Indolelactic acid

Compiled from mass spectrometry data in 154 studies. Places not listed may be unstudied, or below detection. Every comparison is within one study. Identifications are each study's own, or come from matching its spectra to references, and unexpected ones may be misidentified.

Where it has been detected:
  blood plasma (Homo sapiens): 24 studies
  blood serum (Mus musculus): 20 studies
  blood plasma (Mus musculus): 11 studies
  feces (Homo sapiens): 9 studies
  blood serum (Homo sapiens): 9 studies
  feces (Mus musculus): 9 studies
  stool (Homo sapiens): 6 studies
  urine (Homo sapiens): 6 studies
  cecal contents (Mus musculus): 6 studies
  K562 cells (Homo sapiens): 3 studies
  heart (Mus musculus): 3 studies
  feces (Rattus norvegicus): 3 studies
  red wine (Vitis vinifera): 3 studies
  skeletal muscle (Bos taurus): 2 studies
  liver (Homo sapiens): 2 studies
  lung (Mus musculus): 2 studies
  cecum (Mus musculus): 2 studies
  cerebrospinal fluid (Mus musculus): 2 studies
  right ventricle (Rattus norvegicus): 2 studies
  blood plasma (Rattus norvegicus): 2 studies
  cultured cells (Streptomyces coelicolor): 2 studies
  feces (microbial community with Homo sapiens): 2 studies
  cultured cells (Amycolatopsis japonicum): 1 study
  cultured cells (Bacteroides fragilis): 1 study
  cultured cells (Bacteroides thetaiotaomicron): 1 study
  yogurt drink (Bos taurus): 1 study
  cultured cells (Burkholderia sp.): 1 study
  MDCK cells (Canis lupus familiaris): 1 study
  hemolymph (Cherax tenuimanus): 1 study
  edible part (Cicer arietinum): 1 study
  coconut (Cocos nucifera): 1 study
  head (Drosophila melanogaster): 1 study
  edible part (Glycine max): 1 study
  saliva (Homo sapiens): 1 study
  infant stool (Homo sapiens): 1 study
  RKO cells (Homo sapiens): 1 study
  MDA-MB-231 cells (Homo sapiens): 1 study
  PLC cells (Homo sapiens): 1 study
  scalp (Homo sapiens): 1 study
  blood serum (Homo sapiens with Plasmodium falciparum): 1 study
  feces (Homo sapiens with microbial community): 1 study
  intestinal lumen (Homo sapiens): 1 study
  thyroid (Homo sapiens): 1 study
  ovarian cancer cells (Homo sapiens): 1 study
  cerebrospinal fluid (Homo sapiens): 1 study
  U2OS cells (Homo sapiens): 1 study
  apple cider (Malus domestica): 1 study
  ground meat (Meleagris gallopavo): 1 study
  brown adipocytes (Mus musculus): 1 study
  urinary bladder (Mus musculus): 1 study
  cecal contents (Mus musculus with Clostridioides difficile): 1 study
  tumor interstitial fluid (Mus musculus): 1 study
  cecal contents (Mus musculus with Anaerostipes sp.): 1 study
  cecal contents (Mus musculus with Citrobacter portucalensis): 1 study
  feces (Mus musculus with Anaerostipes sp.): 1 study
  feces (Mus musculus with Citrobacter portucalensis): 1 study
  blood serum (Mus musculus with Bacteroides thetaiotaomicron with Collinsella aerofaciens with Eubacterium rectale with Parabacteroides distasonis with Edwardsiella tarda): 1 study
  blood serum (Mus musculus with Bacteroides thetaiotaomicron with Collinsella aerofaciens with Eubacterium rectale with Parabacteroides distasonis with Edwardsiella tarda with Clostridium sporogenes): 1 study
  blood serum (Mus musculus with Bacteroides thetaiotaomicron): 1 study
  blood serum (Mus musculus with Clostridium sporogenes): 1 study
  blood serum (Mus musculus with Anaerostipes sp.): 1 study
  blood serum (Mus musculus with Citrobacter portucalensis): 1 study
  urine (Mus musculus): 1 study
  urine (Mus musculus with Bacteroides thetaiotaomicron with Collinsella aerofaciens with Eubacterium rectale with Parabacteroides distasonis with Edwardsiella tarda): 1 study
  urine (Mus musculus with Bacteroides thetaiotaomicron with Collinsella aerofaciens with Eubacterium rectale with Parabacteroides distasonis with Edwardsiella tarda with Clostridium sporogenes): 1 study
  urine (Mus musculus with Bacteroides thetaiotaomicron): 1 study
  urine (Mus musculus with Clostridium sporogenes): 1 study
  urine (Mus musculus with Anaerostipes sp.): 1 study
  urine (Mus musculus with Citrobacter portucalensis): 1 study
  cecal contents (Mus musculus with Bacteroides thetaiotaomicron with Collinsella aerofaciens with Eubacterium rectale with Parabacteroides distasonis with Edwardsiella tarda): 1 study
  cecal contents (Mus musculus with Bacteroides thetaiotaomicron): 1 study
  feces (Mus musculus with Bacteroides thetaiotaomicron with Collinsella aerofaciens with Eubacterium rectale with Parabacteroides distasonis with Edwardsiella tarda): 1 study
  feces (Mus musculus with Bacteroides thetaiotaomicron): 1 study
  feces (Mus musculus with Clostridium sporogenes): 1 study
  blood plasma (Mus musculus with Plasmodium chabaudi): 1 study
  cecum (Mus musculus with Escherichia coli): 1 study
  cecum (Mus musculus with microbial community): 1 study
  liver (Mus musculus): 1 study
  dorsal root ganglion (Mus musculus): 1 study
  cultured kidney cells (Mus musculus): 1 study
  embryonic liver (Mus musculus): 1 study
  embryonic cerebrospinal fluid (Mus musculus): 1 study
  stomach contents (Mus musculus): 1 study
  proximal small intestine contents (Mus musculus): 1 study
  mid small intestine contents (Mus musculus): 1 study
  distal small intestine contents (Mus musculus): 1 study
  colon contents (Mus musculus): 1 study
  feces (Mus musculus with Limosilactobacillus reuteri): 1 study
  extensor digitorum longus muscle (Mus musculus): 1 study
  soleus muscle (Mus musculus): 1 study
  gastrocnemius muscle (Mus musculus): 1 study
  portal vein plasma (Mus musculus): 1 study
  rumen fluid (Ovis aries): 1 study
  edible part (Phaseolus vulgaris): 1 study
  gastrocnemius muscle (Rattus norvegicus): 1 study
  lung (Rattus norvegicus): 1 study
  liver (Rattus norvegicus): 1 study
  brown adipose tissue (Rattus norvegicus): 1 study
  white adipose tissue (Rattus norvegicus): 1 study
  urine (Rattus norvegicus): 1 study
  kidney (Rattus norvegicus): 1 study
  heart (Rattus norvegicus): 1 study
  plant tissue (Stachyurus yunnanensis): 1 study
  cultured cells (Streptomyces albus): 1 study
  several tissues (Triticum aestivum): 1 study
  cultured cells (Trypanosoma brucei brucei): 1 study
  white wine (Vitis vinifera): 1 study
  wine (Vitis vinifera): 1 study
  several tissues (Zea mays): 1 study
  edible part (Zea mays): 1 study
  vinegar (microbial community): 1 study
  feces (microbial community with Nasua nasua): 1 study
  feces (microbial community with Panthera pardus): 1 study
  feces (microbial community with Ursus arctos): 1 study
  feces (microbial community with Ursus thibetanus): 1 study
  feces (microbial community with Varecia variegata): 1 study

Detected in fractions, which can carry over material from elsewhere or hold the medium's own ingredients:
  cultured cells, culture medium (Cutibacterium acnes with Staphylococcus aureus): 2 studies
  cultured cells, culture medium (Cutibacterium acnes): 2 studies
  cultured cells, culture medium (Eggerthella lenta): 1 study
  culture medium (Homo sapiens): 1 study
  CAR-T cells, culture medium (Homo sapiens): 1 study
  culture medium (Mus musculus): 1 study
  cultured cells, culture medium (Staphylococcus aureus): 1 study
  cultured cells, culture medium (Veillonella parvula): 1 study
  fermenting apple juice, particulate matter (microbial community with Malus domestica): 1 study

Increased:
  high-dose glucagon infusion 71 h vs before infusion — blood plasma of healthy adults with overweight or obesity — 1.8-fold (n=10)
  high-dose glucagon vs placebo, both at 71 h of infusion — blood plasma of healthy adults with overweight or obesity — 1.7-fold (n=10)
  lung squamous cell carcinoma vs healthy controls — blood plasma of adult humans — 2.4-fold (n=31)
  antibiotic cocktail vs normal drinking water, both exposed to air — serum of adult male C57BL/6J mice — 2-fold (n=7)
  8% hypoxia for 2 days vs normoxia — serum of mice — 1.9-fold (n=8)
  PHD inhibitor IOX2 vs vehicle — blood serum of mice — 2.8-fold (n=7)
  TgLC vs TgL mice after tamoxifen, both fed — serum of adult mice — 1.8-fold (n=4)
  TgLC vs TgL mice after tamoxifen, both fasted — serum of adult mice — 2.1-fold (n=4)
  5-fluorouracil vs untreated — blood serum of female BALB/c nude mice bearing MDA-MB-231 breast cancer xenografts — 1.8-fold (n=5)
  STZ plus high-fat diet (STAM) vs control at 4 weeks of age — serum of male C57BL/6 STAM-model mice at 4 weeks of age — 1.7-fold (n=5)
  STZ plus high-fat diet (STAM) vs control at 7 weeks of age — serum of male C57BL/6 STAM-model mice at 7 weeks of age — 1.7-fold (n=5)
  STZ plus high-fat diet (STAM) vs control at 10 weeks of age — serum of male C57BL/6 STAM-model mice at 10 weeks of age — 1.8-fold (n=5)
  cachectic vs non-cachectic C26 tumor, both on isocaloric feeding — serum of adult male CD2F1 mice bearing C26 colon carcinoma tumors — 2.9-fold (n=10)
  24 h after C. difficile challenge vs before challenge — cecal content of cefoperazone-treated adult C57BL/6 mice — 1.9-fold (n=7)
  conventional microbiota vs germ-free — cecal contents of adult male Swiss Webster mice — 3.4-fold (n=3)
  Citrobacter portucalensis mono-colonization vs germ-free — cecal contents of adult male Swiss Webster mice — 24-fold (n=8)
  five-member bacterial community vs germ-free — cecal contents of adult male Swiss Webster mice — 23-fold (n=5)
  six-member bacterial community vs germ-free — cecal contents of adult male Swiss Webster mice — 8.6-fold (n=5); this study has 2 more such comparisons
  fiber-rich vs fiber-free diet, both colonized with 14SM — cecal contents of BALB/c mice colonized with a 14-member synthetic human gut microbiota — 3.9-fold (n=4)
  14SM colonization vs germ-free, both on fiber-rich diet — cecal contents of BALB/c mice colonized with a 14-member synthetic human gut microbiota vs cecal contents of germ-free BALB/c mice — 3.8-fold (n=4)
  16 weeks vs 3 weeks old — cerebral cortex of male and female C57BL/6NCrl mice — 1.5-fold (n=16)
  AB8n2 culture vs uninoculated medium, both with 1 mM acetate at 50 h — culture supernatant of Eggerthella lenta in defined EDM1 medium — 1.9-fold (n=3)
  DSM 2243 culture vs uninoculated medium, both with 10 mM acetate at 50 h — culture supernatant of Eggerthella lenta in defined EDM1 medium — 2.2-fold (n=3)
  AB8n2 culture vs uninoculated medium, both with 10 mM acetate at 50 h — culture supernatant of Eggerthella lenta in defined EDM1 medium — 2.1-fold (n=3)
  Valencia culture vs uninoculated medium, both with 10 mM acetate at 50 h — culture supernatant of Eggerthella lenta in defined EDM1 medium — 2-fold (n=3)
  conventional microbiota vs germ-free — feces of adult male Swiss Webster mice — 4-fold (n=3)
  Citrobacter portucalensis mono-colonization vs germ-free — feces of adult male Swiss Webster mice — 11-fold (n=8)
  Bacteroides thetaiotaomicron mono-colonization vs germ-free — feces of adult male Swiss Webster mice — 30-fold (n=4)
  Clostridium sporogenes mono-colonization vs germ-free — feces of adult male Swiss Webster mice — 38-fold (n=4)
  age 2 months vs birth — feces of infants and young children — 7.4-fold (n=40)
  age 6 months vs birth — feces of infants and young children — 5.8-fold (n=40)
  high-cellulose purified diet vs low-fiber purified diet, both with anti-PD-1 — feces of female C57BL/6J mice bearing subcutaneous tumors — 8.8-fold (n=6)
  high-cellulose purified diet with 1.9% inulin vs low-fiber purified diet, both with anti-PD-1 — feces of female C57BL/6J mice bearing subcutaneous tumors — 5.7-fold (n=6)
  high-cellulose purified diet with 8% inulin vs low-fiber purified diet, both with anti-PD-1 — feces of female C57BL/6J mice bearing subcutaneous tumors — 16-fold (n=6)
  CHCHD10 S55L mutant vs wild type at 125 days — heart tissue of mice — 2.2-fold (n=6)
  intermittent fasting vs ad libitum feeding, in wild-type mice — liver of adult mice — 1.7-fold (n=4)
  ozone vs air, both on control water — lung tissue of adult male C57BL/6J mice — 1.9-fold (n=8)
  antibiotics vs control water, both in air — lung tissue of adult male C57BL/6J mice — 3.1-fold (n=7)
  five-member bacterial community vs germ-free — urine of adult male Swiss Webster mice — 1.9-fold (n=3)

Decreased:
  30 h after C. difficile challenge vs before challenge — cecal content of cefoperazone-treated adult C57BL/6 mice — 2.3-fold (n=7)
  129S6 vs C57BL/6J — cecal contents of male 129S6 mice fed a high-fat diet vs cecal contents of male C57BL/6J mice fed a high-fat diet — 150-fold (n=6)
  amoxicillin vs vehicle — luminal contents of the colon of C57BL/6 mice — 4.1-fold (n=5)
  10 mM acetate vs no added acetate, strain AB8n2, 47.5 h — culture supernatant of Eggerthella lenta grown in defined EDM1 medium — 1.9-fold (n=3)
  amoxicillin vs vehicle — luminal contents of the distal small intestine of C57BL/6 mice — 35-fold (n=6)
  week 4 vs week 1 after diagnosis — stool of people with primary Clostridioides difficile infection — 4.2-fold (n=36)
  age 24 months vs birth — feces of infants and young children — 4.9-fold (n=40)
  DSS plus GOS and L. reuteri vs DSS alone — feces of 8-week-old male C57BL/6 mice — 11-fold (n=6)
  anoxia (0.1% O2) vs normoxia (21% O2) — human HCT-116 colorectal cancer cells, aqueous-phase metabolite extract — 2.3-fold (n=10)
  amoxicillin vs vehicle — luminal contents of the mid small intestine of C57BL/6 mice — 7.9-fold (n=6)
  pasture-finished vs grain-finished — cooked pectoralis profundus muscle of Black Angus cattle — 1.7-fold (n=18)
  grass-fed (pasture-finished) vs grain-fed — longissimus dorsi muscle (ribeye) of Black Angus cattle — 2.3-fold (n=8)
  amoxicillin vs vehicle — luminal contents of the stomach of C57BL/6 mice — 6.7-fold (n=6)
  conventional microbiota vs germ-free — urine of adult male Swiss Webster mice — 2.7-fold (n=3)
  Clostridium sporogenes mono-colonization vs germ-free — urine of adult male Swiss Webster mice — 2.2-fold (n=3)